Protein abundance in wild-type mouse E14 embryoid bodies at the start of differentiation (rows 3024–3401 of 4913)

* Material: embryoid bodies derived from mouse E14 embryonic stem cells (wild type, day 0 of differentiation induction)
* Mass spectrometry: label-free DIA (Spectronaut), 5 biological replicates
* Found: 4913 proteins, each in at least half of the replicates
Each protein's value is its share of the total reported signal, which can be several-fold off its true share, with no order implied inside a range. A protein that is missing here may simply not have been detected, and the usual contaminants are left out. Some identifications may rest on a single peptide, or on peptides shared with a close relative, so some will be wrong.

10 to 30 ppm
* Abt1
* Aco1
* Add3
* Ahcyl1
* Ak3
* Alkbh5
* Als2
* Amdhd2
* Anapc2
* Anapc4
* Anapc7
* Ankfy1
* Ankmy2
* Anpep
* Ap3s2
* Arfgap1
* Arfgap2
* Arfgef2
* Arhgef18
* Arid3b
* Arln
* Armcx2
* Armt1
* Asf1b
* Atad2
* Atg4b
* Atl3
* Atp6v0a1
* Atp7a
* Bak1
* Banp
* Bloc1s2
* Brd7
* Brsk2
* Bud13
* C1d
* Camk2b
* Carhsp1
* Cbl
* Cbs
* Ccdc86
* Cdc16
* Cdipt
* Cdk13
* Cdk5rap3
* Cdkn2aip
* Cdkn2aipnl
* Cfap298
* Chaf1a
* Chka
* Chmp2b
* Chmp7
* Chp1
* Ciao1
* Ckap2
* Clgn
* Cmss1
* Cog5
* Commd1
* Coro7
* Cox6a1
* Cox7a2l
* Cripto
* Cstf2t
* Ctdspl2
* Ctu2
* Dag1
* Dcaf8
* Dcp2
* Dctn5
* Ddrgk1
* Dhtkd1
* Dmd
* Dnajc24
* Dnmt3b
* Dnmt3l
* Dph5
* Dtd2
* Dync1li2
* Echdc2
* Ecsit
* Eef1akmt1
* Efhd2
* Ehmt1
* Eif1ad
* Elovl5
* Elp4
* Emc3
* Ep300
* Eps8
* Eral1
* Erc1
* Ergic3
* Erlec1
* Erlin1
* Ethe1
* Exoc4
* Ezh2
* Fam25a
* Fam32a
* Fbxl19
* Fbxw8
* Fdft1
* Fnbp1
* Fzd7
* Gadd45gip1
* Gcsh
* Gemin2
* Gfm2
* Gipc2
* Glmn
* Gmnn
* Gpn1
* Gpt2
* Gpx7
* Grn
* Gsk3a
* Gstm2
* Gstm5
* Gtf3c5
* Hagh
* Haus4
* Haus7
* Hbs1l
* Hdac3
* Hdhd5
* Hexa
* Hibch
* Hmces
* Hmgcr
* Hook1
* Hs2st1
* Iah1
* Igfbp2
* Incenp
* IntS13
* Ints6
* Ints7
* Isoc1
* Itga5
* Jagn1
* Jarid2
* Kdsr
* Khdrbs3
* Klf5
* Kri1
* Lancl2
* Limd2
* Lrrc34
* Lsm1
* Lsm7
* Lum
* Maip1
* Man2c1
* Map7
* Mapk1ip1l
* Mapk8ip3
* Marchf5
* Mark2
* Mavs
* Maz
* Me1
* Meaf6
* Med11
* Med20
* Med4
* Med9
* Mfn1
* Mia3
* Mical1
* Micos13
* Mmut
* Mpi
* Mpv17
* Mrpl1
* Mrpl10
* Mrpl11
* Mrpl17
* Mrpl18
* Mrpl20
* Mrpl23
* Mrpl3
* Mrpl40
* Mrpl47
* Mrpl48
* Mrpl58
* Mrps10
* Mrps17
* Mrps25
* Msantd2
* Mtg1
* Mtmr7
* Mtmr9
* Mtnd5
* Mtss1
* Myo1e
* Naa11
* Naga
* Napsa
* Natd1
* Ncbp3
* Nde1
* Ndrg3
* Ndufa11
* Ndufa3
* Ndufa7
* Ndufaf1
* Necap2
* Nek9
* Nelfe
* Nenf
* Nme3
* Nploc4
* Nrde2
* Nrm
* Nsmce1
* Nsun5
* Nuf2
* Nup210
* Nusap1
* Olr1
* Osbpl11
* Osbpl1a
* Osbpl9
* Otud6b
* Ovca2
* Paox
* Parl
* Parn
* Parvb
* Pask
* Pawr
* Pcgf2
* Pclaf
* Pdxk
* Pdzd11
* Pgm2
* Pnkp
* Pnpla6
* Pofut2
* Pold3
* Polr1g
* Polr2f
* Polr2j
* Pop5
* Ppif
* Ppp1r18
* Ppp2r5a
* Ppp2r5e
* Ppp3r1
* Ppp6r2
* Prkaa1
* Prkacb
* Prkcd
* Prkra
* Prrc2b
* Psrc1
* Ptbp3
* Ptp4a2
* Ptpn11
* Pus10
* Q3U6N9 – UPF0488 protein C8orf33 homolog
* Q5EBG8 – Uncharacterized protein C1orf50 homolog
* Q6PIU9 – Uncharacterized protein FLJ45252 homolog
* Q80WR5 – UPF0688 protein C1orf174 homolog
* Q922M7 – Ashwin
* Rab11fip1
* Rab31
* Rabgap1
* Rad51
* Ranbp10
* Ranbp9
* Rasgrf1
* Rbm19
* Rcn2
* Reep4
* Rhot2
* Ric8b
* Riox2
* Rpf1
* Rpp38
* Rpp40
* Rpusd2
* Rras2
* Rrp8
* Ryr2
* S100a6
* Saal1
* Sap130
* Scamp4
* Sdf2l1
* Sdhaf4
* Selenot
* Sema4b
* Sephs2
* Septin6
* Sfrp1
* Sh3glb1
* Ska1
* Ska3
* Slc1a5
* Slc38a4
* Slmap
* Snf8
* Spin1
* Sptlc1
* Sqle
* Srp19
* Srpra
* Stam
* Stam2
* Stau1
* Strip1
* Stx7
* Suds3
* Surf2
* Sypl1
* Tacc3
* Taco1
* Taf10
* Tarbp2
* Tbce
* Tcf20
* Tdp1
* Tdrp
* Telo2
* Ten1
* Tet1
* Tex30
* Tfe3
* Tfip11
* Tgif1/Tgif2
* Thbs1
* Thg1l
* Timm17a
* Tk1
* Tmed2
* Tmem87a
* Toe1
* Tp53rkb
* Tprg1l
* Tprkb
* Trappc4
* Trappc6b
* Trip10
* Trmt10c
* Trmt11
* Trmt5
* Trp53i11
* Tsg101
* Ttc39b
* Ttc4
* Tubgcp2
* Txlng
* Ube2t
* Ube4a
* Uqcc1
* Uri1
* Use1
* Uxt
* Vax2
* Vps11
* Vps26c
* Vps28
* Vps36
* Vps37b
* Washc3
* Washc5
* Wdfy1
* Wdr6
* Wdr70
* Wdr89
* Ypel5
* Zic2
* Zmpste24
* Znf280c
* Znf512
* Zwint